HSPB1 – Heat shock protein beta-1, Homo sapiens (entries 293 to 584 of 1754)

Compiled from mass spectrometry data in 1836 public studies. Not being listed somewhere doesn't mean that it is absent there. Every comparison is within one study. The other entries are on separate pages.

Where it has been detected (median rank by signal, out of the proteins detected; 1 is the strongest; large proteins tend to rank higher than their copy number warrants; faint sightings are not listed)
- HFF-1 cells (Homo sapiens with Human betaherpesvirus 5) | #110 of 5100 (1 study)
- 451Lu cells | #98 of 4000 (1 study)
- appendix | #70 of 2000 (1 study)
- DAOY cells | #120 of 5900 (2 studies)
- honeycomb cyst airway | #93 of 3500 (1 study)
- HEK293A cells | #100 of 4400 (1 study)
- BEAS-2B cells | #79 of 2500 (3 studies, 75 to 510)
- lung | #88 of 3100 (11 studies, middle half 58 to 110)
- D283 Med cells | #160 of 9600 (1 study)
- primary hepatocytes | #110 of 4900 (3 studies, 86 to 150)
- ACHN cells | #94 of 3400 (1 study)
- ovarian carcinoma | #110 of 4400 (1 study)
- vertebra bone marrow | #120 of 5400 (1 study)
- UPMM3 cells | #92 of 3200 (1 study)
- luminal progenitor cells | #120 of 5800 (1 study)
- seminal vesicle | #70 of 1800 (1 study)
- mammary epithelial and breast cancer cell lines | #110 of 4300 (1 study)
- gastric tumor tissue immune cells | #67 of 1600 (1 study)
- WI-38 cells | #84 of 2500 (1 study)
- Caki-2 cells | #76 of 2100 (2 studies, 54 to 99)
- SK-N-SH cells | #97 of 3300 (1 study)
- A549 cells (Homo sapiens with Influenza B virus) | #120 of 5300 (1 study)
- umbilical artery | #38 of 500 (1 study)
- uterine fluid | #84 of 2400 (1 study)
- iris | #90 of 2800 (1 study)
- SK-N-BE(2)-C cells | #120 of 4700 (1 study)
- bone marrow-derived mesenchymal stromal cells | #44 of 650 (1 study)
- intrahepatic cholangiocarcinoma cell lines | #89 of 2700 (1 study)
- HD-MB03 cells | #110 of 4300 (2 studies, 39 to 190)
- iPSC-derived astrocytes | #140 of 6800 (4 studies, 14 to 200)
- UPMM2 cells | #95 of 3000 (1 study)
- TEX cells | #140 of 6800 (1 study)
- GSC456 glioblastoma stem cells | #150 of 7000 (1 study)
- visceral adipose tissue | #83 of 2300 (3 studies, 73 to 100)
- placenta | #70 of 1600 (3 studies, 36 to 89)
- mitral valve | #76 of 1900 (2 studies, 33 to 120)
- CHME3 cells | #110 of 3800 (1 study)
- SH-SY5Y cells | #150 of 7100 (16 studies, middle half 94 to 250)
- pancreatic stroma | #79 of 2000 (1 study)
- epiretinal membrane | #60 of 1200 (1 study)
- thyroid | #78 of 1900 (3 studies, 47 to 140)
- HCC1937 cells | #110 of 4100 (1 study)
- PC-3 and PC-3M cells | #92 of 2600 (1 study)
- Hs68 cells | #61 of 1200 (1 study)
- fibroblasts (Homo sapiens with Murine respirovirus) | #150 of 7300 (1 study)
- U-937 cells | #130 of 4900 (7 studies, 56 to 560)
- olfactory neuroepithelial cells | #98 of 2900 (1 study)
- HCC827 cells | #120 of 4500 (2 studies, 58 to 180)
- iPSC-derived skeletal muscle cells | #62 of 1200 (1 study)
- SiHa cells (Homo sapiens with Human papillomavirus type 16) | #110 of 3900 (1 study)
- glioblastoma | #110 of 3400 (8 studies, middle half 81 to 160)
- mobilized peripheral blood CD34+ cells | #170 of 8300 (1 study)
- MDA-MB-468 cells | #140 of 5600 (5 studies, 28 to 380)
- MO3.13 cells | #80 of 1800 (4 studies, 38 to 310)
- colorectal tumor | #120 of 4000 (5 studies, 71 to 300)
- pancreas | #110 of 3600 (6 studies, 36 to 180)
- SCC13 cells | #120 of 4400 (1 study)
- RPTEC/TERT1 cells | #110 of 3300 (2 studies, 80 to 140)
- SW480 cells | #150 of 6500 (9 studies, middle half 83 to 230)
- muscle-tendon tissue | #100 of 3000 (1 study)
- LOUCY cells | #110 of 3600 (1 study)
- SW1710 cells | #95 of 2500 (1 study)
- blood platelets | #96 of 2600 (4 studies, 73 to 140)
- THP-1 macrophages (Homo sapiens with Vaccinia virus) | #160 of 7200 (1 study)
- tubulointerstitium | #68 of 1300 (1 study)
- ovary | #110 of 3600 (2 studies, 53 to 180)
- spleen | #110 of 3200 (1 study)
- menstrual blood-derived mesenchymal stem cells | #68 of 1300 (1 study)
- left atrial appendage | #89 of 2200 (1 study)
- PANC-1 cells | #120 of 3800 (10 studies, middle half 74 to 140)
- intestine | #93 of 2400 (2 studies, 71 to 120)
- bone marrow stromal stem cells | #120 of 3700 (1 study)
- ReN-derived astrocytes | #93 of 2300 (1 study)
- UPMD2 cells | #110 of 3200 (1 study)
- Huh7 cells (Homo sapiens with SARS coronavirus) | #160 of 6500 (1 study)
- AMO-1 cells | #120 of 3900 (2 studies, 100 to 140)
- WPMY-1 cells | #110 of 3100 (1 study)
- low-grade serous ovarian carcinoma cell lines | #150 of 5500 (1 study)
- occipital artery | #130 of 4200 (1 study)
- Kasumi-1 cells | #130 of 4500 (3 studies, 7 to 240)
- A549 cells (Homo sapiens with Influenza A virus) | #170 of 7100 (4 studies, 120 to 740)
- subcutaneous adipose tissue | #110 of 3100 (4 studies, 48 to 140)
- H4 cells | #140 of 5100 (1 study)
- pelvis bone marrow | #150 of 5500 (1 study)
- chorionic villi | #68 of 1100 (2 studies, 52 to 83)
- craniopharyngioma | #120 of 3600 (1 study)
- COR-L24 cells | #190 of 8500 (1 study)
- MCF10A cells | #120 of 3400 (11 studies, middle half 68 to 200)
- SK-N-SH cells (Homo sapiens with Severe acute respiratory syndrome coronavirus 2) | #140 of 4600 (1 study)
- ABC-1 cells | #120 of 3300 (1 study)
- liver spheroids | #120 of 3700 (2 studies, 64 to 180)
- HCA2 fibroblasts | #90 of 2000 (1 study)
- Hep3B2.1-7 cells | #160 of 6600 (1 study)
- pancreatic islets | #140 of 4700 (3 studies, 59 to 300)
- middle temporal gyrus | #120 of 3200 (1 study)
- oocytes | #89 of 1900 (1 study)
- BT-549 cells | #160 of 5900 (4 studies, 44 to 370)
- frontal lobe | #110 of 3000 (1 study)
- K562 cells | #160 of 5900 (24 studies, middle half 120 to 300)
- dorsal subventricular zone | #57 of 770 (1 study)
- NCI-H2030 cells | #150 of 5600 (2 studies, 72 to 240)
- pancreatic tumor stroma | #90 of 1900 (1 study)
- synovial membrane | #170 of 7000 (1 study)
- HCC38 cells | #64 of 960 (1 study)
- kidney tubulointerstitium | #170 of 6800 (1 study)
- glomerulus | #84 of 1600 (6 studies, 17 to 120)
- alveoli | #78 of 1400 (1 study)
- SCC61 cells | #120 of 3300 (1 study)
- fibroblasts | #160 of 5700 (6 studies, 13 to 240)
- skeletal muscle interstitial fluid | #41 of 380 (1 study)
- pericytes | #170 of 6500 (1 study)
- amnion | #97 of 2100 (1 study)
- ES-2 cells | #150 of 4800 (1 study)
- HPNE cells | #110 of 2600 (2 studies, 75 to 140)
- Tig120 fibroblasts | #130 of 3500 (1 study)
- small intestine epithelium | #64 of 890 (1 study)
- PNT1A cells | #160 of 5300 (1 study)
- Huh1 cells | #170 of 5900 (2 studies, 70 to 260)
- cartilage chondrocytes | #120 of 3100 (1 study)
- A549 cells (Homo sapiens with Severe acute respiratory syndrome coronavirus 2) | #140 of 4100 (4 studies, 84 to 190)
- placental villi | #120 of 3200 (1 study)
- LX-2 cells | #190 of 7300 (2 studies, 120 to 260)
- dental plaque (microbial community with Homo sapiens) | #110 of 2500 (1 study)
- peripheral nerve | #48 of 450 (1 study)
- gastric cancer cell lines | #200 of 7500 (1 study)
- paraganglioma | #140 of 3500 (1 study)
- EA.hy926 cells | #200 of 7900 (2 studies, 34 to 370)
- maternal-fetal contact region | #80 of 1200 (1 study)
- anterior lens capsule | #170 of 5500 (1 study)
- HT-29 cells | #200 of 7500 (5 studies, 63 to 870)
- kidney tubular epithelial cells | #220 of 9200 (1 study)
- pelvis | #170 of 5400 (1 study)
- Hs 578T cells | #180 of 5600 (2 studies, 130 to 230)
- Huh7 cells | #190 of 6500 (14 studies, middle half 130 to 290)
- duodenum | #87 of 1300 (2 studies, 75 to 99)
- BJ fibroblasts | #120 of 2500 (1 study)
- teratoma | #140 of 3400 (1 study)
- prostate cancer cells | #160 of 4500 (4 studies, 41 to 1500)
- inner limiting membrane | #63 of 670 (1 study)
- patient-derived tumoroids | #200 of 6600 (1 study)
- lentoid bodies | #230 of 8700 (1 study)
- HepaRG cells | #120 of 2200 (3 studies, 100 to 130)
- skull | #160 of 4200 (2 studies, 130 to 190)
- DKFZ-BT40 cells | #180 of 5600 (1 study)
- MNT-1 cells | #190 of 5800 (2 studies, 180 to 200)
- coronary artery | #74 of 880 (1 study)
- metastatic pancreatic ductal adenocarcinoma tumor | #210 of 7000 (1 study)
- colon goblet cells | #210 of 6800 (1 study)
- HPB-ALL cells | #140 of 3200 (1 study)
- NCI-H23 cells | #190 of 5400 (2 studies, 100 to 270)
- A375R cells | #190 of 5600 (1 study)
- iPSC-derived retinal pigment epithelium | #220 of 7600 (1 study)
- medial ganglionic eminence | #70 of 760 (1 study)
- NB1 cells | #230 of 8300 (2 studies, 100 to 360)
- T-ALL cells | #220 of 7500 (1 study)
- ML-2 cells | #190 of 5800 (1 study)
- HK-2 cells | #170 of 4600 (2 studies, 87 to 260)
- CD34+ hematopoietic stem/progenitor cells | #210 of 7000 (1 study)
- temporal artery | #170 of 4200 (1 study)
- intracranial artery | #53 of 420 (1 study)
- colon mucosa | #160 of 3700 (4 studies, 66 to 200)
- hair shaft | #54 of 440 (3 studies, 44 to 81)
- nasopharyngeal swab (Homo sapiens with Severe acute respiratory syndrome coronavirus 2) | #26 of 100 (1 study)
- OCI-AML2 cells | #190 of 5200 (2 studies, 160 to 210)
- HFFF-TERT fibroblasts | #220 of 6900 (2 studies, 150 to 280)
- cerebral arteries | #54 of 430 (1 study)
- HEL cells | #190 of 5500 (1 study)
- jejunal mucosa | #210 of 6400 (1 study)
- mature monocyte-derived dendritic cells | #160 of 3800 (1 study)
- dermal microvascular endothelial cells | #220 of 6700 (2 studies, 110 to 330)
- RT-112 cells | #140 of 2600 (2 studies, 120 to 160)
- WM239A cells | #230 of 7200 (1 study)
- medulla oblongata | #150 of 2900 (1 study)
- glioma stem cells | #230 of 7000 (3 studies, 99 to 630)
- Ewing sarcoma xenograft tumors (Homo sapiens with Mus musculus) | #200 of 5600 (1 study)
- HFFF-TERT fibroblasts (Homo sapiens with Vaccinia virus) | #230 of 6900 (2 studies, 150 to 310)
- U-87 MG cells | #200 of 5200 (4 studies, 38 to 490)
- HPAC cells | #140 of 2400 (3 studies, 120 to 180)
- vertebra | #210 of 5700 (1 study)
- A431 cells | #220 of 6200 (4 studies, 100 to 280)
- HFFF-TERT fibroblasts (Homo sapiens with human cytomegalovirus) | #210 of 5800 (1 study)
- brain organoids (Homo sapiens with Oropouche virus) | #200 of 5200 (1 study)
- dental pulp | #83 of 870 (1 study)
- RKO cells | #200 of 5200 (9 studies, middle half 74 to 230)
- SW1990 cells | #240 of 7000 (1 study)
- placental villi (Homo sapiens with Zika virus) | #160 of 3200 (1 study)
- kidney cortex | #160 of 3100 (3 studies, 33 to 180)
- breast | #140 of 2300 (6 studies, 73 to 300)
- placenta barrier model | #240 of 7000 (1 study)
- AGS cells | #210 of 5300 (3 studies, 190 to 310)
- H292 cells | #120 of 1700 (1 study)
- carotid artery | #100 of 1200 (2 studies, 88 to 120)
- pancreatic duct-like organoids | #210 of 5200 (2 studies, 160 to 260)
- MDA-MB-415 cells | #190 of 4000 (1 study)
- upper respiratory tract swabs (Homo sapiens with Severe acute respiratory syndrome coronavirus 2) | #100 of 1200 (1 study)
- Huh-7 Lunet cells | #150 of 2700 (1 study)
- brain | #200 of 4500 (4 studies, 180 to 490)
- DKFZ-BT66 cells | #220 of 5700 (1 study)
- occipital cortex | #180 of 3800 (1 study)
- proximal colon | #120 of 1600 (1 study)
- HFFF2 cells | #240 of 6700 (1 study)
- Burkitt lymphoma tumor | #210 of 4900 (1 study)
- LM3 cells | #220 of 5300 (1 study)
- HMy2.C1R cells | #260 of 7700 (1 study)
- lateral ganglionic eminence | #84 of 770 (1 study)
- BT-474 cells | #230 of 5800 (4 studies, 14 to 830)
- sperm | #150 of 2600 (9 studies, middle half 82 to 170)
- parietal cortex | #180 of 3700 (1 study)
- tumor interstitial fluid | #110 of 1400 (2 studies, 65 to 160)
- monocyte-derived mature dendritic cells | #190 of 3900 (1 study)
- Ewing sarcoma cells | #260 of 7300 (1 study)
- ascending colon | #150 of 2300 (1 study)
- sensorimotor cortex | #180 of 3200 (1 study)
- HFE cells | #130 of 1700 (1 study)
- olfactory mucosa | #180 of 3300 (1 study)
- gingival crevicular fluid | #93 of 880 (1 study)
- RPE1 cells | #170 of 3000 (6 studies, 90 to 190)
- valve interstitial cells | #270 of 7600 (1 study)
- OKF6/TERT1 cells | #200 of 4100 (1 study)
- fibroblasts (Homo sapiens with human cytomegalovirus) | #260 of 6600 (1 study)
- amygdala | #130 of 1700 (1 study)
- adrenal medulla | #160 of 2400 (1 study)
- CuFi-5 cells | #190 of 3700 (1 study)
- SK-HEP-1 cells | #190 of 3600 (1 study)
- liver | #220 of 4700 (21 studies, middle half 150 to 270)
- mammary gland | #98 of 950 (1 study)
- PC-3 cells | #230 of 5200 (11 studies, middle half 110 to 320)
- Hs 766T cells | #160 of 2400 (2 studies, 140 to 170)
- K029A cells | #260 of 6600 (1 study)
- SUIT-2.028 cells | #130 of 1700 (1 study)
- VL-17A cells | #250 of 6100 (1 study)
- trigeminal ganglion | #160 of 2300 (1 study)
- SK-N-BE(2) cells | #270 of 6600 (2 studies, 78 to 460)
- retinal pigment epithelium | #280 of 7100 (1 study)
- cancer cell lines | #280 of 6900 (2 studies, 190 to 360)
- A2780 cells | #260 of 6100 (4 studies, 110 to 2700)
- distal colon | #130 of 1600 (1 study)
- liver microtissues | #120 of 1300 (1 study)
- monocyte-derived mature dendritic cells (Homo sapiens with Human alphaherpesvirus 2) | #210 of 3900 (1 study)
- U1 cells (Homo sapiens with Human immunodeficiency virus 1) | #270 of 6400 (1 study)
- neural retina | #96 of 810 (1 study)
- cerebral organoids | #250 of 5400 (9 studies, middle half 140 to 330)
- colorectal cancer organoids | #270 of 6200 (3 studies, 160 to 310)
- SGBS preadipocytes | #180 of 2600 (1 study)
- monocyte-derived dendritic cells | #160 of 2100 (1 study)
- skin tumor | #200 of 3500 (2 studies, 110 to 300)
- TT cells | #310 of 8100 (1 study)
- brainstem organoids | #190 of 3000 (1 study)
- MV4-11 cells | #280 of 6300 (6 studies, 76 to 460)
- intracellular in epithelial cells (Pseudomonas aeruginosa with Homo sapiens) | #230 of 4200 (1 study)
- iPSC-derived macrophages | #230 of 4500 (4 studies, 82 to 410)
- WM989-A6-G3 cells | #59 of 280 (1 study)
- SeAx cells | #210 of 3500 (1 study)
- T24 cells | #230 of 4400 (4 studies, 40 to 500)
- lymph node perfusate | #140 of 1500 (1 study)
- QBI-293 cells | #300 of 7000 (1 study)
- LP-1 cells | #320 of 8100 (1 study)
- kidney organoids | #220 of 3800 (2 studies, 180 to 260)
- Huh7 cells (Homo sapiens with Dengue virus) | #150 of 1800 (1 study)
- semen | #97 of 720 (1 study)
- temporal lobe | #220 of 3800 (1 study)
- OPM-2 cells | #330 of 8100 (1 study)
- perirhinal cortex | #260 of 4900 (1 study)
- MFM223 and MDA-MB-231 cells | #310 of 6900 (1 study)
- granulosa cells | #230 of 4000 (4 studies, 120 to 410)
- osteoblasts | #310 of 7100 (1 study)
- circulating osteoprogenitor cells | #200 of 2900 (1 study)
- iPSC-derived cardioids | #250 of 4600 (1 study)
- SUIT-2 cells | #180 of 2300 (2 studies, 160 to 200)
- abdominal aorta | #92 of 600 (1 study)
- monocyte-derived mature dendritic cells (Homo sapiens with Human alphaherpesvirus 1) | #240 of 3900 (1 study)
- sural nerve | #120 of 920 (1 study)
- SF188 cells | #200 of 2800 (1 study)
- DU145 cells | #300 of 6200 (2 studies, 93 to 500)
- SK-MEL-147 cells | #340 of 8000 (1 study)
- NBL-S cells | #240 of 3900 (1 study)
- dermal interstitial fluid | #140 of 1300 (1 study)
- MDA-MB-231 cells | #240 of 4000 (35 studies, middle half 170 to 460)
- LS1034 cells | #340 of 7900 (1 study)
- NCI-H1568 cells | #330 of 7200 (1 study)
- RH36 cells | #260 of 4300 (1 study)
- H4 neuroglioma cells | #230 of 3500 (1 study)
- differentiated neurons | #220 of 3200 (1 study)
- adipocytes | #240 of 3700 (2 studies, 54 to 430)
- H460 cells | #320 of 6500 (1 study)
- skeletal muscle organoids | #120 of 920 (1 study)
- sonicate fluid | #170 of 1900 (2 studies, 160 to 180)
- HSMM-C3 cells | #260 of 4100 (1 study)
- HFFF-TERT fibroblasts (Homo sapiens with Human betaherpesvirus 5) | #340 of 7000 (2 studies, 310 to 360)
- pancreatic stellate cells | #210 of 2600 (2 studies, 26 to 380)
- bronchoalveolar lavage fluid (Homo sapiens with Severe acute respiratory syndrome coronavirus 2) | #110 of 720 (1 study)
- HaCaT cells (Homo sapiens with Human alphaherpesvirus 1) | #300 of 5800 (1 study)